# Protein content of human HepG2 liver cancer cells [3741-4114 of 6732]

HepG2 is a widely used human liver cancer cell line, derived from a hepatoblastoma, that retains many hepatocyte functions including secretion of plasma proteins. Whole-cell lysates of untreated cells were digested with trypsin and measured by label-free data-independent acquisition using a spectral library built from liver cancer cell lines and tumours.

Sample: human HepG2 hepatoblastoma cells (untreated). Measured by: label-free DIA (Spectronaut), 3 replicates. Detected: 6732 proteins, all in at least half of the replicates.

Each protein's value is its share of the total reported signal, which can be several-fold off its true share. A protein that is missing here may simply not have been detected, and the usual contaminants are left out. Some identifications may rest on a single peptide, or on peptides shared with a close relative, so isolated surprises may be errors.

| Rank | Gene name | Amount (ppm) | Seen in |
| --- | --- | --- | --- |
| 3741 | CNOT11 | 26 | 3/3 |
| 3742 | MAN1B1 | 26 | 3/3 |
| 3743 | IAH1 | 26 | 3/3 |
| 3744 | EDC3 | 26 | 3/3 |
| 3745 | CIZ1 | 26 | 3/3 |
| 3746 | CAPN2 | 26 | 3/3 |
| 3747 | UQCC2 | 26 | 3/3 |
| 3748 | SORBS3 | 26 | 3/3 |
| 3749 | CUL4A | 26 | 3/3 |
| 3750 | PTPRF | 26 | 3/3 |
| 3751 | ZC3HAV1L | 26 | 3/3 |
| 3752 | ZCCHC17 | 26 | 3/3 |
| 3753 | COMMD3 | 26 | 3/3 |
| 3754 | ZFP91 | 26 | 3/3 |
| 3755 | ANKZF1 | 26 | 3/3 |
| 3756 | UIMC1 | 26 | 3/3 |
| 3757 | AP1G2 | 26 | 3/3 |
| 3758 | CDKN2AIPNL | 26 | 3/3 |
| 3759 | PRKAA1 | 26 | 3/3 |
| 3760 | CHTOP | 26 | 3/3 |
| 3761 | CCNY | 26 | 3/3 |
| 3762 | SYVN1 | 26 | 3/3 |
| 3763 | RAB3GAP1 | 26 | 3/3 |
| 3764 | ALKBH1 | 26 | 3/3 |
| 3765 | RBM33 | 26 | 3/3 |
| 3766 | FGFR4 | 26 | 3/3 |
| 3767 | MAGED2 | 26 | 3/3 |
| 3768 | PHF6 | 26 | 3/3 |
| 3769 | GPRC5C | 26 | 3/3 |
| 3770 | DEGS1 | 26 | 3/3 |
| 3771 | LSG1 | 25 | 3/3 |
| 3772 | GTF2A1 | 25 | 3/3 |
| 3773 | RBFA | 25 | 3/3 |
| 3774 | TRIP11 | 25 | 3/3 |
| 3775 | ASAP1 | 25 | 3/3 |
| 3776 | CTNNA2 | 25 | 3/3 |
| 3777 | CDV3 | 25 | 3/3 |
| 3778 | ENTPD5 | 25 | 3/3 |
| 3779 | INTS3 | 25 | 3/3 |
| 3780 | PHIP | 25 | 3/3 |
| 3781 | RAB13 | 25 | 3/3 |
| 3782 | FAM177A1 | 25 | 3/3 |
| 3783 | EIF2D | 25 | 3/3 |
| 3784 | PHF14 | 25 | 3/3 |
| 3785 | ESRP2 | 25 | 3/3 |
| 3786 | KIF23 | 25 | 3/3 |
| 3787 | SCAF1 | 25 | 3/3 |
| 3788 | PFDN2 | 25 | 3/3 |
| 3789 | PTP4A1 | 25 | 3/3 |
| 3790 | AKAP17A | 25 | 3/3 |
| 3791 | ZC3H13 | 25 | 3/3 |
| 3792 | PTPRK | 25 | 3/3 |
| 3793 | GNG7 | 25 | 3/3 |
| 3794 | TMEM192 | 25 | 3/3 |
| 3795 | DIP2B | 25 | 3/3 |
| 3796 | HAAO | 25 | 3/3 |
| 3797 | POLR1A | 25 | 3/3 |
| 3798 | GPR89A/GPR89B | 25 | 3/3 |
| 3799 | SDAD1 | 25 | 3/3 |
| 3800 | CDK11A | 25 | 3/3 |
| 3801 | ELMO2 | 25 | 3/3 |
| 3802 | SNAPIN | 25 | 3/3 |
| 3803 | ARMCX3 | 25 | 3/3 |
| 3804 | ALG11 | 25 | 3/3 |
| 3805 | PARS2 | 25 | 3/3 |
| 3806 | TP53I3 | 25 | 3/3 |
| 3807 | COX17 | 25 | 3/3 |
| 3808 | S100A13 | 25 | 3/3 |
| 3809 | TEAD3 | 25 | 3/3 |
| 3810 | MAPK3 | 25 | 3/3 |
| 3811 | STAMBP | 25 | 3/3 |
| 3812 | ACOT8 | 25 | 3/3 |
| 3813 | SRBD1 | 25 | 3/3 |
| 3814 | ABCB1 | 25 | 3/3 |
| 3815 | OSGEP | 25 | 3/3 |
| 3816 | TSNAX | 25 | 3/3 |
| 3817 | ARHGAP5 | 25 | 3/3 |
| 3818 | UGT2A3 | 25 | 3/3 |
| 3819 | MSH3 | 25 | 3/3 |
| 3820 | STX16 | 25 | 3/3 |
| 3821 | CMC1 | 25 | 3/3 |
| 3822 | NCOR1 | 25 | 3/3 |
| 3823 | TP53RK | 25 | 3/3 |
| 3824 | TOR1AIP2 | 25 | 3/3 |
| 3825 | ELP2 | 25 | 3/3 |
| 3826 | TRIR | 25 | 3/3 |
| 3827 | DCUN1D1 | 25 | 3/3 |
| 3828 | CIR1 | 25 | 3/3 |
| 3829 | ARFIP2 | 25 | 3/3 |
| 3830 | ATG5 | 25 | 3/3 |
| 3831 | SCO2 | 25 | 3/3 |
| 3832 | SYP | 25 | 3/3 |
| 3833 | MRPL57 | 25 | 3/3 |
| 3834 | UNC45A | 25 | 3/3 |
| 3835 | WBP4 | 25 | 3/3 |
| 3836 | RPS6KB1 | 25 | 3/3 |
| 3837 | NAA10 | 25 | 3/3 |
| 3838 | STK35 | 25 | 2/3 |
| 3839 | TCIRG1 | 25 | 3/3 |
| 3840 | SLC7A6 | 25 | 3/3 |
| 3841 | USP15 | 25 | 3/3 |
| 3842 | CBS | 24 | 3/3 |
| 3843 | USF2 | 24 | 3/3 |
| 3844 | PFKFB4 | 24 | 3/3 |
| 3845 | USE1 | 24 | 3/3 |
| 3846 | TRMT61A | 24 | 3/3 |
| 3847 | MEPCE | 24 | 3/3 |
| 3848 | RETREG2 | 24 | 3/3 |
| 3849 | MT-ND5 | 24 | 3/3 |
| 3850 | CTH | 24 | 3/3 |
| 3851 | HGH1 | 24 | 3/3 |
| 3852 | DHRS7B | 24 | 3/3 |
| 3853 | CUSTOS | 24 | 3/3 |
| 3854 | PPP1R10 | 24 | 3/3 |
| 3855 | BRK1 | 24 | 3/3 |
| 3856 | AFMID | 24 | 3/3 |
| 3857 | LEO1 | 24 | 3/3 |
| 3858 | PRPF38B | 24 | 3/3 |
| 3859 | PPP1R14B | 24 | 3/3 |
| 3860 | PHF5A | 24 | 3/3 |
| 3861 | FOXK1 | 24 | 3/3 |
| 3862 | UTP23 | 24 | 3/3 |
| 3863 | INTS11 | 24 | 3/3 |
| 3864 | INTS1 | 24 | 3/3 |
| 3865 | ACP2 | 24 | 3/3 |
| 3866 | TTC27 | 24 | 3/3 |
| 3867 | L2HGDH | 24 | 3/3 |
| 3868 | PTOV1 | 24 | 3/3 |
| 3869 | PDCD4 | 24 | 3/3 |
| 3870 | CHPF | 24 | 3/3 |
| 3871 | CASP7 | 24 | 3/3 |
| 3872 | ANKFY1 | 24 | 3/3 |
| 3873 | EDEM3 | 24 | 3/3 |
| 3874 | HSBP1 | 24 | 3/3 |
| 3875 | POGLUT1 | 24 | 3/3 |
| 3876 | SCARB1 | 24 | 3/3 |
| 3877 | SLU7 | 24 | 3/3 |
| 3878 | SETD1A | 24 | 3/3 |
| 3879 | UGT2B17/UGT2B15 | 24 | 3/3 |
| 3880 | PTGR1 | 24 | 3/3 |
| 3881 | PPIP5K2 | 24 | 3/3 |
| 3882 | UAP1L1 | 24 | 3/3 |
| 3883 | ZFPL1 | 24 | 3/3 |
| 3884 | SEPTIN8 | 24 | 3/3 |
| 3885 | MTG1 | 24 | 3/3 |
| 3886 | PIK3C2A | 24 | 3/3 |
| 3887 | VIRMA | 24 | 3/3 |
| 3888 | CZIB | 24 | 3/3 |
| 3889 | MRPS33 | 24 | 3/3 |
| 3890 | CDC42BPB | 24 | 3/3 |
| 3891 | CPT1A | 24 | 3/3 |
| 3892 | MED16 | 24 | 3/3 |
| 3893 | EEA1 | 24 | 3/3 |
| 3894 | HLTF | 24 | 3/3 |
| 3895 | NFYC | 24 | 3/3 |
| 3896 | POLR1B | 24 | 3/3 |
| 3897 | ORC3 | 24 | 3/3 |
| 3898 | GNAQ | 24 | 3/3 |
| 3899 | FAM91A1 | 24 | 3/3 |
| 3900 | HSPBP1 | 24 | 3/3 |
| 3901 | COMTD1 | 24 | 3/3 |
| 3902 | IRGQ | 24 | 3/3 |
| 3903 | DENND10 | 24 | 3/3 |
| 3904 | LRRC8A | 24 | 3/3 |
| 3905 | UBIAD1 | 24 | 3/3 |
| 3906 | MBD2 | 24 | 3/3 |
| 3907 | FLYWCH2 | 24 | 3/3 |
| 3908 | SLK | 24 | 3/3 |
| 3909 | OAS3 | 24 | 3/3 |
| 3910 | RPL35 | 24 | 3/3 |
| 3911 | DHRS11 | 24 | 3/3 |
| 3912 | LGALSL | 24 | 3/3 |
| 3913 | RABGAP1 | 24 | 3/3 |
| 3914 | LETMD1 | 24 | 3/3 |
| 3915 | ATF2 | 23 | 3/3 |
| 3916 | AGPAT2 | 23 | 3/3 |
| 3917 | RSAD1 | 23 | 3/3 |
| 3918 | NINJ1 | 23 | 3/3 |
| 3919 | SYS1 | 23 | 3/3 |
| 3920 | FAM50A | 23 | 3/3 |
| 3921 | CBX4 | 23 | 3/3 |
| 3922 | NHEJ1 | 23 | 3/3 |
| 3923 | MPV17 | 23 | 3/3 |
| 3924 | LAMTOR2 | 23 | 3/3 |
| 3925 | PPP2R1B | 23 | 3/3 |
| 3926 | SCFD2 | 23 | 3/3 |
| 3927 | ZNF687 | 23 | 3/3 |
| 3928 | SNIP1 | 23 | 3/3 |
| 3929 | COPS6 | 23 | 3/3 |
| 3930 | ERRFI1 | 23 | 3/3 |
| 3931 | PFDN6 | 23 | 3/3 |
| 3932 | PPP1R9A | 23 | 3/3 |
| 3933 | C11orf68 | 23 | 3/3 |
| 3934 | SLC25A19 | 23 | 3/3 |
| 3935 | PPP6R1 | 23 | 3/3 |
| 3936 | GALNT1 | 23 | 3/3 |
| 3937 | NBAS | 23 | 3/3 |
| 3938 | SCLY | 23 | 3/3 |
| 3939 | UTP25 | 23 | 3/3 |
| 3940 | ALG12 | 23 | 3/3 |
| 3941 | PAXBP1 | 23 | 3/3 |
| 3942 | DCK | 23 | 3/3 |
| 3943 | PTK2 | 23 | 3/3 |
| 3944 | SAAL1 | 23 | 3/3 |
| 3945 | CDK12 | 23 | 3/3 |
| 3946 | KIAA1217 | 23 | 3/3 |
| 3947 | GUK1 | 23 | 3/3 |
| 3948 | OGT | 23 | 3/3 |
| 3949 | RNASEH2C | 23 | 3/3 |
| 3950 | SLC35A4 | 23 | 3/3 |
| 3951 | APOBEC3C | 23 | 3/3 |
| 3952 | NOM1 | 23 | 3/3 |
| 3953 | SLC11A2 | 23 | 3/3 |
| 3954 | CXXC1 | 23 | 3/3 |
| 3955 | GINS4 | 23 | 3/3 |
| 3956 | PAAF1 | 23 | 3/3 |
| 3957 | CNNM4 | 23 | 3/3 |
| 3958 | RACGAP1 | 23 | 3/3 |
| 3959 | DCTN5 | 23 | 3/3 |
| 3960 | MRPL53 | 23 | 3/3 |
| 3961 | PDPK1 | 23 | 3/3 |
| 3962 | PUDP | 23 | 3/3 |
| 3963 | CDK7 | 23 | 3/3 |
| 3964 | PIP4K2B | 23 | 3/3 |
| 3965 | VTI1A | 23 | 3/3 |
| 3966 | MAN2B1 | 23 | 3/3 |
| 3967 | NEDD4 | 23 | 3/3 |
| 3968 | TAF7 | 23 | 3/3 |
| 3969 | TRMT6 | 23 | 3/3 |
| 3970 | TSEN15 | 23 | 3/3 |
| 3971 | PFKP | 23 | 3/3 |
| 3972 | TMEM223 | 23 | 3/3 |
| 3973 | DSC2 | 23 | 3/3 |
| 3974 | RP2 | 23 | 3/3 |
| 3975 | RSRC2 | 23 | 3/3 |
| 3976 | ARFRP1 | 23 | 3/3 |
| 3977 | S100A11 | 23 | 3/3 |
| 3978 | ELOF1 | 23 | 3/3 |
| 3979 | YEATS4 | 23 | 3/3 |
| 3980 | CDK5 | 23 | 3/3 |
| 3981 | ABRAXAS2 | 23 | 3/3 |
| 3982 | CUL7 | 23 | 3/3 |
| 3983 | FRMD8 | 23 | 3/3 |
| 3984 | KLC1 | 23 | 3/3 |
| 3985 | SNX12 | 23 | 3/3 |
| 3986 | PAM16 | 23 | 3/3 |
| 3987 | SP100 | 23 | 3/3 |
| 3988 | MPHOSPH8 | 23 | 3/3 |
| 3989 | STXBP1 | 23 | 3/3 |
| 3990 | MGMT | 23 | 3/3 |
| 3991 | MAP2K4 | 22 | 3/3 |
| 3992 | PRKCI | 22 | 3/3 |
| 3993 | CHP1 | 22 | 3/3 |
| 3994 | ALG6 | 22 | 3/3 |
| 3995 | TIMM21 | 22 | 3/3 |
| 3996 | MPG | 22 | 3/3 |
| 3997 | RAB23 | 22 | 3/3 |
| 3998 | CCDC124 | 22 | 3/3 |
| 3999 | PUS10 | 22 | 3/3 |
| 4000 | TTI1 | 22 | 3/3 |
| 4001 | DDX59 | 22 | 3/3 |
| 4002 | PAXX | 22 | 3/3 |
| 4003 | MPDZ | 22 | 3/3 |
| 4004 | CBLL1 | 22 | 3/3 |
| 4005 | CYP3A5 | 22 | 2/3 |
| 4006 | KAT8 | 22 | 3/3 |
| 4007 | TNFAIP8L1 | 22 | 2/3 |
| 4008 | LENG8 | 22 | 3/3 |
| 4009 | APP | 22 | 3/3 |
| 4010 | ADAM9 | 22 | 3/3 |
| 4011 | GLYCTK | 22 | 3/3 |
| 4012 | DTNB | 22 | 3/3 |
| 4013 | LYN | 22 | 3/3 |
| 4014 | INCENP | 22 | 3/3 |
| 4015 | CRK | 22 | 3/3 |
| 4016 | SLC17A5 | 22 | 3/3 |
| 4017 | OGFOD1 | 22 | 3/3 |
| 4018 | TRRAP | 22 | 3/3 |
| 4019 | NOL4L | 22 | 3/3 |
| 4020 | MICALL2 | 22 | 3/3 |
| 4021 | STAP2 | 22 | 3/3 |
| 4022 | ATE1 | 22 | 3/3 |
| 4023 | CCDC12 | 22 | 3/3 |
| 4024 | MMTAG2 | 22 | 3/3 |
| 4025 | UGT2B4 | 22 | 3/3 |
| 4026 | RB1 | 22 | 3/3 |
| 4027 | DHX8 | 22 | 3/3 |
| 4028 | MLH1 | 22 | 3/3 |
| 4029 | SURF1 | 22 | 3/3 |
| 4030 | PERP | 22 | 3/3 |
| 4031 | DNAJC17 | 22 | 3/3 |
| 4032 | NAA38 | 22 | 3/3 |
| 4033 | TVP23B | 22 | 3/3 |
| 4034 | AZGP1 | 22 | 3/3 |
| 4035 | CLASP1 | 22 | 3/3 |
| 4036 | PM20D2 | 22 | 3/3 |
| 4037 | TRMT1 | 22 | 3/3 |
| 4038 | SUDS3 | 22 | 3/3 |
| 4039 | RABEPK | 22 | 3/3 |
| 4040 | L3MBTL4 | 22 | 3/3 |
| 4041 | BROX | 22 | 3/3 |
| 4042 | RHBDD2 | 22 | 3/3 |
| 4043 | NECAP1 | 22 | 3/3 |
| 4044 | LAMA4 | 22 | 3/3 |
| 4045 | RAB9A | 22 | 3/3 |
| 4046 | CYP4F12 | 22 | 3/3 |
| 4047 | NR6A1 | 22 | 3/3 |
| 4048 | CLMN | 22 | 3/3 |
| 4049 | BIRC6 | 22 | 3/3 |
| 4050 | DDX19B | 22 | 3/3 |
| 4051 | PPP6R2 | 22 | 3/3 |
| 4052 | POMGNT1 | 22 | 3/3 |
| 4053 | LUZP1 | 22 | 3/3 |
| 4054 | TMEM106B | 22 | 3/3 |
| 4055 | ASMTL | 22 | 3/3 |
| 4056 | PHPT1 | 22 | 3/3 |
| 4057 | ANAPC15 | 22 | 2/3 |
| 4058 | LONP2 | 22 | 3/3 |
| 4059 | MLLT1 | 22 | 3/3 |
| 4060 | ARID1B | 22 | 3/3 |
| 4061 | MAPT | 22 | 3/3 |
| 4062 | GTF3C6 | 22 | 3/3 |
| 4063 | HSPA1L | 22 | 2/3 |
| 4064 | WDR91 | 22 | 3/3 |
| 4065 | GNG5 | 22 | 3/3 |
| 4066 | NIT1 | 22 | 3/3 |
| 4067 | RWDD1 | 22 | 3/3 |
| 4068 | IMPA2 | 22 | 3/3 |
| 4069 | MMAB | 22 | 3/3 |
| 4070 | MPP7 | 22 | 3/3 |
| 4071 | GLTP | 22 | 3/3 |
| 4072 | SFSWAP | 22 | 3/3 |
| 4073 | POP7 | 22 | 3/3 |
| 4074 | F8A1 | 22 | 3/3 |
| 4075 | WDR26 | 22 | 3/3 |
| 4076 | Q6ZSR9 | 22 | 3/3 |
| 4077 | PLEKHH3 | 22 | 3/3 |
| 4078 | CUL2 | 22 | 3/3 |
| 4079 | RBM6 | 22 | 3/3 |
| 4080 | ORMDL1 | 21 | 3/3 |
| 4081 | UHRF1 | 21 | 3/3 |
| 4082 | ARHGEF17 | 21 | 3/3 |
| 4083 | TFCP2 | 21 | 3/3 |
| 4084 | MGRN1 | 21 | 3/3 |
| 4085 | NXT1 | 21 | 3/3 |
| 4086 | DNAJC1 | 21 | 3/3 |
| 4087 | RYBP | 21 | 3/3 |
| 4088 | GDPD1 | 21 | 3/3 |
| 4089 | SMAD3 | 21 | 3/3 |
| 4090 | SLC7A11 | 21 | 3/3 |
| 4091 | FNTA | 21 | 3/3 |
| 4092 | MPHOSPH6 | 21 | 3/3 |
| 4093 | OSGEPL1 | 21 | 3/3 |
| 4094 | MTARC1 | 21 | 3/3 |
| 4095 | SEMA4G | 21 | 3/3 |
| 4096 | PPP2R5E | 21 | 3/3 |
| 4097 | PLCB3 | 21 | 3/3 |
| 4098 | NTHL1 | 21 | 3/3 |
| 4099 | WIPI1 | 21 | 3/3 |
| 4100 | SELENOT | 21 | 3/3 |
| 4101 | ERI1 | 21 | 3/3 |
| 4102 | DMD | 21 | 3/3 |
| 4103 | INTS6 | 21 | 3/3 |
| 4104 | VPS36 | 21 | 3/3 |
| 4105 | RAB5B | 21 | 3/3 |
| 4106 | ACOX2 | 21 | 3/3 |
| 4107 | SMC5 | 21 | 3/3 |
| 4108 | METTL15 | 21 | 3/3 |
| 4109 | CFI | 21 | 3/3 |
| 4110 | TRABD | 21 | 3/3 |
| 4111 | ZNF622 | 21 | 3/3 |
| 4112 | TSPAN14 | 21 | 3/3 |
| 4113 | MUL1 | 21 | 3/3 |
| 4114 | MTNAP1 | 21 | 3/3 |